== Twsg1 (Twisted gastrulation protein homolog 1) in Mus musculus [Q9EP52] ==

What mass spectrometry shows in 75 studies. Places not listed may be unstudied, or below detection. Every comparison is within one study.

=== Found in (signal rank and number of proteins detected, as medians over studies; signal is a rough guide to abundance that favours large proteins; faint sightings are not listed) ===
pancreatic islets: rank 1200 of 7200 (4 studies, 1000 to 3600)
MIN6 cells: rank 1800 of 8300 (1 study)
podocytes: rank 2100 of 7400 (1 study)
cerebrospinal fluid: rank 1300 of 2200 (3 studies, 1000 to 1600)
urine: rank 1400 of 2000 (1 study)
retinal progenitor cells: rank 2200 of 4700 (1 study)
GT1-7 cells: rank 2000 of 3700 (1 study)
mIMCD3 cells: rank 2500 of 5400 (1 study)
heart left ventricle: rank 2500 of 4200 (1 study)
pancreatic cancer cells: rank 3200 of 7100 (1 study)
pancreatic epithelial cells: rank 2900 of 5400 (1 study)
right atrium: rank 2900 of 5500 (1 study)
lung adenocarcinoma cells: rank 3000 of 5500 (1 study)
heart: rank 3000 of 5500 (7 studies, 1600 to 4500)
left atrium: rank 3000 of 5500 (1 study)
posterior presomitic mesoderm: rank 3700 of 7400 (1 study)
brown adipose tissue: rank 3000 of 4700 (1 study)
right ventricle: rank 3200 of 5000 (2 studies, 3100 to 3300)
left ventricle: rank 3200 of 4900 (3 studies, 3000 to 3200)
ovary: rank 4200 of 7900 (1 study)
Th2 cells: rank 4000 of 7200 (1 study)
MutuDC cells: rank 3400 of 5200 (1 study)
skin fibroblasts: rank 3500 of 5400 (1 study)
thoracic aorta: rank 4300 of 7900 (1 study)
hepatocytes: rank 4000 of 6600 (3 studies, 2400 to 4800)
cardiac outflow tract: rank 3900 of 6200 (1 study)
fibroblasts: rank 4000 of 6400 (2 studies, 3200 to 4800)
small cell lung cancer cells: rank 3900 of 5700 (1 study)
BV-2 cells: rank 4600 of 8100 (1 study)
anterior presomitic mesoderm: rank 4500 of 7500 (1 study)
somites: rank 4600 of 7500 (1 study)
lymph node T cells: rank 4500 of 7000 (1 study)
embryonic fibroblasts: rank 4700 of 7300 (8 studies, middle half 3200 to 4900)
lung fibroblasts: rank 4700 of 7100 (1 study)
liver: rank 5100 of 7900 (5 studies, 2800 to 5400)
lung: rank 5600 of 8800 (2 studies, 4800 to 6400)
CD8+ T cells: rank 5500 of 7900 (1 study)
visceral adipose tissue: rank 5800 of 8700 (1 study)

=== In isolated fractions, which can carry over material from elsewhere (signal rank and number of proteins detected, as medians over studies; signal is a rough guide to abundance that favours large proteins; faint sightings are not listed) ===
mesothelial cells, membranes: rank 510 of 6000 (1 study)
pancreatic cancer cells, culture medium: rank 570 of 2800 (1 study)
8661 pancreatic cancer cells, culture medium: rank 600 of 2600 (1 study)

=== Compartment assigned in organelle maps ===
endoplasmic reticulum and golgi apparatus (UniProt gives secreted): E14TG2a cells

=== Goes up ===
whole aorta of Srf-floxed mice treated with tamoxifen; smooth muscle Srf knockout vs Cre-negative control: 2.1× (n=6)
primary B cells from mouse lymph nodes, activated in culture; LPS + IL-4 stimulation vs naive: quantified only in LPS + IL-4 (n=3)
primary B cells from mouse lymph nodes; activated vs naive: quantified only in Activated control (n=3)
CD19+ B cells sorted from lymph nodes of adult C57BL/6 mice; LPS and IL-4 (24 h) vs naive: quantified only in LPS + IL-4 (n=3)
splenic CD23+ B cells from mice, purified and stimulated in vitro; TLR9 ligand added vs none, in wild-type B cells stimulated with anti-IgM and anti-CD40: 2.4× (n=4)
splenic CD23+ B cells from mice, purified and stimulated in vitro; TLR9 ligand added vs none, in Rock1 knockout B cells stimulated with anti-IgM and anti-CD40: 2.5× (n=4)
primary CD4+ T cells from mice transduced with an empty vector; CD3/CD28 activation for 24 h vs non-stimulated, empty vector: 2.8× (n=4)
primary CD4+ T cells from mice transduced with an empty vector; CD3/CD28 activation for 48 h vs non-stimulated, empty vector: 3× (n=4)
CD8+ T cells from wild-type mice; CD3/CD28 stimulation for 48 h vs not stimulated, Foxk1 knockout: 2.9× (n=4)
isolated glomeruli from kidneys of mice; nephrin immunization vs PBS control: 1.6× (n=6)
isolated glomeruli of mice; anti-THSD7A IgG vs control IgG, in wild-type mice: 1.7× (n=7)
liver of male C57BL/6 mice; CCl4 vs olive oil control: 1.4× (n=3)
cytoplasmic fraction of livers from 3-month-old C57BL/6 mice; hepatocyte-specific Atg7 knockout vs control: 3.2×
cytoplasmic fraction of livers from 3-month-old C57BL/6 mice; hepatocyte Atg7 knockout with p62 S351A vs control: 2.2×
cultured primary mouse mast cells; IL-4 vs untreated: 2× (n=4)
cultured primary mouse mast cells; IgE and IL-4 vs untreated: 2.3× (n=4)
cultured primary mouse mast cells; IL-4 and IL-33 vs untreated: 2.3× (n=4)
cultured primary mouse mast cells; IgE, IL-4 and IL-33 vs untreated: 2× (n=4)
neural retina of mice at postnatal day 18; rd10 (vehicle-treated) vs normal C57BL/6J: 1.8× (n=4)
right ventricle of adult mice; chronic hypoxia vs standard chow diet (normoxia): 1.6× (n=4)
24 h urine collections from adult LRP2(fl/fl);apoE-Cre mice; proximal tubule megalin deletion vs Cre-negative control, before cardiac arrest and CPR: 3.5× (n=2)

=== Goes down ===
secreted proteins in concentrated culture supernatant of mouse 9091 pancreatic cancer cells; trametinib plus nintedanib (3 days) vs untreated: 3× (n=3)
secreted proteins in concentrated culture supernatant of mouse 9091 pancreatic cancer cells; trametinib plus nintedanib (7 days) vs untreated: 2.9× (n=3)
mouse embryonic fibroblasts and early iPSC colonies during reprogramming with Yamanaka factors; day 3 vs day 0 of reprogramming, wild-type: 3.4× (n=3)
mouse embryonic fibroblasts and early iPSC colonies during reprogramming with Yamanaka factors; day 3 vs day 0 of reprogramming, CYLD-deficient: 4.2× (n=3)
medium conditioned for 24 h by gonadal white adipose tissue adipocytes from high-fat-diet-fed mice; medium from Atg7 knockout adipocytes vs medium from wild type adipocytes, both on high-fat diet: 3.4× (n=4)
kidney of C57BL/6J mice; 4 weeks vs 1 week of age: 2.7× (n=10)
liver of male C57BL/6 mice; NPLC0393 vs no NPLC0393, both with CCl4: 1.4× (n=3)
quiescent primary lung fibroblasts from mice, grown to confluence in culture; 450 mOsm/l medium vs 350 mOsm/l control, both at 37 °C: 1.5× (n=2)
quiescent primary lung fibroblasts from mice, grown to confluence in culture; 32 °C vs 37 °C, both in 350 mOsm/l medium: 1.5× (n=2)

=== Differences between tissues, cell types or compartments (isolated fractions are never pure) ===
heart tissue of mice; right atrium vs right ventricle: 1.6× higher (n=3)